Title: Gallus gallus RNF170, E3 ubiquitin-protein ligase RNF170

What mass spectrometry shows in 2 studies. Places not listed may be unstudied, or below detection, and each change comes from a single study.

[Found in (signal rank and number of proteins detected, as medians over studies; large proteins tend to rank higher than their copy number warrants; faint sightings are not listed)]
  chondrogenic micromass culture  rank 3500 of 5900 (1 study)

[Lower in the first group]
  day 15 vs day 1 of chondrogenic culture, in chondrogenic micromass cultures from chicken embryonic limb bud chondroprogenitor cells: 2.2x (n=3)

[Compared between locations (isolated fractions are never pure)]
  migrasomes (collagen) vs cell body, in Gallus gallus embryo cells: 2.1x higher (n=3)
  migrasomes (trypsin) vs cell body, in Gallus gallus embryo cells: 1.8x higher (n=2)